# Bacillus subtilis abf2 Intracellular exo-alpha-L-arabinofuranosidase 2

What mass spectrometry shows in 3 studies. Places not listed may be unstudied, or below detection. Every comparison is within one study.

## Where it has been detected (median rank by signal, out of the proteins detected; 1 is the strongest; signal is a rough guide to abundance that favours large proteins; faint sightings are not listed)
spores — rank 280 of 1300 (1 study)
spores and germinating cells — rank 630 of 1500 (1 study)

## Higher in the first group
pellicle biofilm of Bacillus subtilis NCIB 3610; 20 h vs 8 h of biofilm growth: 7.7× (n=3)
pellicle biofilm of Bacillus subtilis NCIB 3610; 32 h vs 8 h of biofilm growth: 12× (n=3)